Title: Chlorocebus sabaeus SURP and G-patch domain containing 1 (SUGP1)

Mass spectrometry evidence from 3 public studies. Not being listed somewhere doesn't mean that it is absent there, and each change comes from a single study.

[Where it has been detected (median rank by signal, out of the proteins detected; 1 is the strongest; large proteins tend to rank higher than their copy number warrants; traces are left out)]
Vero E6 cells  no. 2700 of 5100 (2 studies, 2600 to 2700)
COS-7 cells  no. 3300 of 7900 (1 study)
Vero E6 cells (Chlorocebus sabaeus with Severe acute respiratory syndrome coronavirus 2)  no. 3000 of 6100 (1 study)